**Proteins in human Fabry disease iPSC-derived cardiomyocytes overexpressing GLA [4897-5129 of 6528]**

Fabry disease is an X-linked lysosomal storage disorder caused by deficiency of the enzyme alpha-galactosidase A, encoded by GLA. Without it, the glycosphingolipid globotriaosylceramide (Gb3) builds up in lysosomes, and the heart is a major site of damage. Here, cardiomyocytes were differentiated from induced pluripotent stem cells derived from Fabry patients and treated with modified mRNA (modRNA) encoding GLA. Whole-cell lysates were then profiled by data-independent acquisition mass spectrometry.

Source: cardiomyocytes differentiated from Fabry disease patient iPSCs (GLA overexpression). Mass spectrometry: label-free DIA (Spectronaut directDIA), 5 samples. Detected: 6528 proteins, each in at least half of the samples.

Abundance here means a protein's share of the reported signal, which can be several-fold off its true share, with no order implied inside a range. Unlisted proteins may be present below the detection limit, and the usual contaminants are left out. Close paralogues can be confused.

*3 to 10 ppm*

| gene | protein |
| --- | --- |
| ABCC4 | ATP-binding cassette sub-family C member 4 |
| ADNP | Activity-dependent neuroprotector homeobox protein |
| ADSS1 | Adenylosuccinate synthetase isozyme 1 |
| ANAPC2 | Anaphase-promoting complex subunit 2 |
| ANKRD54 | Ankyrin repeat domain-containing protein 54 |
| AP1M2 | AP-1 complex subunit mu-2 |
| ARHGAP42 | Rho GTPase-activating protein 42 |
| ARL5B | ADP-ribosylation factor-like protein 5B |
| ARMC10 | Armadillo repeat-containing protein 10 |
| ART4 | Ecto-ADP-ribosyltransferase 4 |
| ASB2 | Ankyrin repeat and SOCS box protein 2 |
| ASDURF | ASNSD1 upstream open reading frame protein |
| ATP1A3 | Sodium/potassium-transporting ATPase subunit alpha-3 |
| B3GALNT1 | UDP-GalNAc:beta-1,3-N-acetylgalactosaminyltransferase 1 |
| BABAM1 | BRISC and BRCA1-A complex member 1 |
| BAG1 | BAG family molecular chaperone regulator 1 |
| BCL10 | B-cell lymphoma/leukemia 10 |
| BMP2K | BMP-2-inducible protein kinase |
| BMP5 | Bone morphogenetic protein 5 |
| BNIP3L | BCL2/adenovirus E1B 19 kDa protein-interacting protein 3-like |
| BROX | BRO1 domain-containing protein BROX |
| C19orf47 | Uncharacterized protein C19orf47 |
| C7orf25 | UPF0415 protein C7orf25 |
| CA8 | Carbonic anhydrase-related protein |
| CCDC25 | Coiled-coil domain-containing protein 25 |
| CCDC92 | Coiled-coil domain-containing protein 92 |
| CD109 | CD109 antigen |
| CD36 | Platelet glycoprotein 4 |
| CDC23 | Cell division cycle protein 23 homolog |
| CELSR1 | Cadherin EGF LAG seven-pass G-type receptor 1 |
| CHCHD4 | Mitochondrial intermembrane space import and assembly protein 40 |
| CHEK1 | Serine/threonine-protein kinase Chk1 |
| CHST14 | Carbohydrate sulfotransferase 14 |
| CHURC1 | Protein Churchill |
| CLDND1 | Isoform of Q9NY35, Claudin domain-containing protein 1 |
| COA7 | Cytochrome c oxidase assembly factor 7 |
| COLGALT2 | Procollagen galactosyltransferase 2 |
| COQ10B | Coenzyme Q-binding protein COQ10 homolog B, mitochondrial |
| COX15 | Heme A synthase COX15 |
| CPEB2 | Cytoplasmic polyadenylation element-binding protein 2 |
| CPEB4 | Cytoplasmic polyadenylation element-binding protein 4 |
| CPT1B | Carnitine O-palmitoyltransferase 1, muscle isoform |
| CREBBP | CREB-binding protein |
| CSNK1D | Casein kinase I isoform delta |
| CTIF | CBP80/20-dependent translation initiation factor |
| CYGB | Cytoglobin |
| CYP27A1 | Sterol 26-hydroxylase, mitochondrial |
| DCHS1 | Protocadherin-16 |
| DDX28 | Probable ATP-dependent RNA helicase DDX28 |
| DGKZ | Diacylglycerol kinase zeta |
| DHRSX | Polyprenol dehydrogenase |
| DIMT1 | Dimethyladenosine transferase |
| DLGAP5 | Disks large-associated protein 5 |
| DNAAF10 | Dynein axonemal assembly factor 10 |
| DNAAF5 | Dynein axonemal assembly factor 5 |
| DNAJC21 | DnaJ homolog subfamily C member 21 |
| DNAJC6 | Auxilin |
| DOCK6 | Dedicator of cytokinesis protein 6 |
| DPH5 | Diphthine methyl ester synthase |
| DPP8 | Dipeptidyl peptidase 8 |
| EDNRA | Endothelin-1 receptor |
| EGFR | Epidermal growth factor receptor |
| EIPR1 | Isoform of Q53HC9, EARP and GARP complex-interacting protein 1 |
| ENG | Endoglin |
| EPHA4 | Ephrin type-A receptor 4 |
| ERLIN1 | Erlin-1 |
| EXT2 | Exostosin-2 |
| FASTKD1 | FAST kinase domain-containing protein 1, mitochondrial |
| FBXW9 | F-box/WD repeat-containing protein 9 |
| FERMT1 | Fermitin family homolog 1 |
| FEZ2 | Fasciculation and elongation protein zeta-2 |
| FLYWCH2 | FLYWCH family member 2 |
| FRMD8 | FERM domain-containing protein 8 |
| GALNT10 | Polypeptide N-acetylgalactosaminyltransferase 10 |
| GAP43 | Neuromodulin |
| GEMIN4 | Gem-associated protein 4 |
| GEMIN6 | Gem-associated protein 6 |
| GNPTG | N-acetylglucosamine-1-phosphotransferase subunit gamma |
| GPKOW | G-patch domain and KOW motifs-containing protein |
| GSE1 | Genetic suppressor element 1 |
| GTF2H1 | General transcription factor IIH subunit 1 |
| H2AC20/H2AC18 | Histone H2A type 2-C |
| HEMK2 | Methyltransferase HEMK2 |
| HIGD1A | HIG1 domain family member 1A, mitochondrial |
| HMCES | Abasic site processing protein HMCES |
| HMG20A | High mobility group protein 20A |
| HPCAL1 | Hippocalcin-like protein 1 |
| IFNGR1 | Interferon gamma receptor 1 |
| INPP5K | Inositol polyphosphate 5-phosphatase K |
| INTS15 | Integrator complex subunit 15 |
| ISCU | Iron-sulfur cluster assembly enzyme ISCU |
| ISLR | Immunoglobulin superfamily containing leucine-rich repeat protein |
| ITFG1 | T-cell immunomodulatory protein |
| ITPRIP | Inositol 1,4,5-trisphosphate receptor-interacting protein |
| JAM3 | Junctional adhesion molecule C |
| KDM4B | Lysine-specific demethylase 4B |
| KIF21A | Kinesin-like protein KIF21A |
| KLHL22 | Kelch-like protein 22 |
| KYAT1 | Kynurenine--oxoglutarate transaminase 1 |
| LARP1B | La-related protein 1B |
| LRRC14 | Leucine-rich repeat-containing protein 14 |
| LRWD1 | Leucine-rich repeat and WD repeat-containing protein 1 |
| LYZ | Lysozyme C |
| MAPK8IP3 | C-Jun-amino-terminal kinase-interacting protein 3 |
| MCM3AP | Germinal-center associated nuclear protein |
| MCMBP | Mini-chromosome maintenance complex-binding protein |
| MED23 | Mediator of RNA polymerase II transcription subunit 23 |
| MED4 | Mediator of RNA polymerase II transcription subunit 4 |
| MGAT5 | Alpha-1,6-mannosylglycoprotein 6-beta-N-acetylglucosaminyltransferase A |
| MGMT | Methylated-DNA--protein-cysteine methyltransferase |
| MIEF1 | Mitochondrial ribosome and complex I assembly factor AltMIEF1 |
| MIF4GD | MIF4G domain-containing protein |
| MLF2 | Myeloid leukemia factor 2 |
| MORC2 | ATPase MORC2 |
| MRAS | Ras-related protein M-Ras |
| MRM3 | rRNA methyltransferase 3, mitochondrial |
| MRPL22 | Large ribosomal subunit protein uL22m |
| MRPL42 | Large ribosomal subunit protein mL42 |
| MRPS12 | Small ribosomal subunit protein uS12m |
| MRRF | Ribosome-recycling factor, mitochondrial |
| MT-CO3 | Cytochrome c oxidase subunit 3 |
| MTMR1 | Phosphatidylinositol-3-phosphate phosphatase MTMR1 |
| NACAD | NAC-alpha domain-containing protein 1 |
| NAV2 | Neuron navigator 2 |
| NCOR1 | Nuclear receptor corepressor 1 |
| NFIC | Nuclear factor 1 C-type |
| NFKBIB | NF-kappa-B inhibitor beta |
| NHP2 | H/ACA ribonucleoprotein complex subunit 2 |
| NPHP3 | Nephrocystin-3 |
| NT5C3B | 7-methylguanosine phosphate-specific 5'-nucleotidase |
| NUP50 | Nuclear pore complex protein Nup50 |
| OCLN | Occludin |
| ORMDL2 | ORM1-like protein 2 |
| OXR1 | Oxidation resistance protein 1 |
| OXSM | 3-oxoacyl-[acyl-carrier-protein] synthase, mitochondrial |
| PACC1 | Proton-activated chloride channel |
| PGS1 | CDP-diacylglycerol--glycerol-3-phosphate 3-phosphatidyltransferase, mitochondrial |
| PHF10 | PHD finger protein 10 |
| PIGO | GPI ethanolamine phosphate transferase 3, catalytic subunit |
| PKD2 | Polycystin-2 |
| PLCD1 | 1-phosphatidylinositol 4,5-bisphosphate phosphodiesterase delta-1 |
| PLCD3 | 1-phosphatidylinositol 4,5-bisphosphate phosphodiesterase delta-3 |
| PLEKHM2 | Pleckstrin homology domain-containing family M member 2 |
| PLPP6 | Polyisoprenoid diphosphate/phosphate phosphohydrolase PLPP6 |
| PLXNA3 | Plexin-A3 |
| POM121C | Nuclear envelope pore membrane protein POM 121C |
| POMK | Protein O-mannose kinase |
| POU2F1 | POU domain, class 2, transcription factor 1 |
| PPP1R3D | Protein phosphatase 1 regulatory subunit 3D |
| PPP2R2D | Serine/threonine-protein phosphatase 2A 55 kDa regulatory subunit B delta isoform |
| PPP2R3A | Serine/threonine-protein phosphatase 2A regulatory subunit B'' subunit alpha |
| PRAG1 | Inactive tyrosine-protein kinase PRAG1 |
| PRKCD | Protein kinase C delta type |
| PSD3 | PH and SEC7 domain-containing protein 3 |
| PSMG2 | Proteasome assembly chaperone 2 |
| PTGR2 | Prostaglandin reductase 2 |
| PTK2B | Protein-tyrosine kinase 2-beta |
| PTPRE | Receptor-type tyrosine-protein phosphatase epsilon |
| PYURF | Protein preY, mitochondrial |
| RABGGTA | Geranylgeranyl transferase type-2 subunit alpha |
| RARS2 | Probable arginine--tRNA ligase, mitochondrial |
| RAVER2 | Ribonucleoprotein PTB-binding 2 |
| RDH11 | Retinol dehydrogenase 11 |
| RETREG2 | Reticulophagy regulator 2 |
| RGP1 | RAB6A-GEF complex partner protein 2 |
| RNASEH2A | Ribonuclease H2 subunit A |
| RNASEH2B | Ribonuclease H2 subunit B |
| RNF114 | E3 ubiquitin-protein ligase RNF114 |
| RNF121 | E3 ubiquitin ligase RNF121 |
| RNF207 | RING finger protein 207 |
| RNF213 | E3 ubiquitin-protein ligase RNF213 |
| ROR1 | Inactive tyrosine-protein kinase transmembrane receptor ROR1 |
| RPP40 | Ribonuclease P protein subunit p40 |
| S100A9 | Protein S100-A9 |
| SAAL1 | Protein SAAL1 |
| SCARB1 | Scavenger receptor class B member 1 |
| SDAD1 | Protein SDA1 homolog |
| SEPHS2 | Selenide, water dikinase 2 |
| SH3GL3 | Endophilin-A3 |
| SLAIN2 | SLAIN motif-containing protein 2 |
| SLC6A8 | Sodium- and chloride-dependent creatine transporter 1 |
| SLFN5 | Schlafen family member 5 |
| SLX9 | Ribosome biogenesis protein SLX9 homolog |
| SMG5 | Nonsense-mediated mRNA decay factor SMG5 |
| SMOC2 | SPARC-related modular calcium-binding protein 2 |
| SNCA | Alpha-synuclein |
| SP100 | Nuclear autoantigen Sp-100 |
| SP3 | Transcription factor Sp3 |
| SPC24 | Isoform of Q8NBT2, Kinetochore protein Spc24 |
| SRPX | Sushi repeat-containing protein SRPX |
| ST3GAL5 | Lactosylceramide alpha-2,3-sialyltransferase |
| STARD7 | StAR-related lipid transfer protein 7, mitochondrial |
| SUGP1 | SURP and G-patch domain-containing protein 1 |
| SULF2 | Extracellular sulfatase Sulf-2 |
| SYDE1 | Rho GTPase-activating protein SYDE1 |
| TAMM41 | Phosphatidate cytidylyltransferase, mitochondrial |
| TANC2 | Protein TANC2 |
| TANGO2 | Transport and Golgi organization protein 2 homolog |
| TARS3 | Threonine--tRNA ligase 2, cytoplasmic |
| TBC1D24 | TBC1 domain family member 24 |
| TBC1D25 | TBC1 domain family member 25 |
| TEAD1 | Transcriptional enhancer factor TEF-1 |
| TFIP11 | Tuftelin-interacting protein 11 |
| TFPI | Tissue factor pathway inhibitor |
| TGOLN2 | Trans-Golgi network integral membrane protein 2 |
| THTPA | Thiamine-triphosphatase |
| TLCD1 | TLC domain-containing protein 1 |
| TMEM106B | Transmembrane protein 106B |
| TMEM63B | Mechanosensitive cation channel TMEM63B |
| TMEM70 | Transmembrane protein 70, mitochondrial |
| TNFRSF10B | Tumor necrosis factor receptor superfamily member 10B |
| TPST1 | Protein-tyrosine sulfotransferase 1 |
| TPST2 | Protein-tyrosine sulfotransferase 2 |
| TRAPPC2L | Trafficking protein particle complex subunit 2-like protein |
| TRIM3 | Tripartite motif-containing protein 3 |
| TSC1 | Hamartin |
| TTYH3 | Protein tweety homolog 3 |
| TUBGCP4 | Gamma-tubulin complex component 4 |
| UBE2L6 | Ubiquitin/ISG15-conjugating enzyme E2 L6 |
| UBE2S | Ubiquitin-conjugating enzyme E2 S |
| UBE2T | Ubiquitin-conjugating enzyme E2 T |
| UBR7 | Putative E3 ubiquitin-protein ligase UBR7 |
| USP22 | Ubiquitin carboxyl-terminal hydrolase 22 |
| UXS1 | UDP-glucuronic acid decarboxylase 1 |
| VARS2 | Isoform of Q5ST30, Valyl-tRNA synthetase |
| VASN | Vasorin |
| WDR3 | WD repeat-containing protein 3 |
| WDR48 | WD repeat-containing protein 48 |
| WDR91 | WD repeat-containing protein 91 |
| WIPI1 | WD repeat domain phosphoinositide-interacting protein 1 |
| XXYLT1 | Xyloside xylosyltransferase 1 |
| ZC3H11A | Zinc finger CCCH domain-containing protein 11A |
| ZSWIM8 | Zinc finger SWIM domain-containing protein 8 |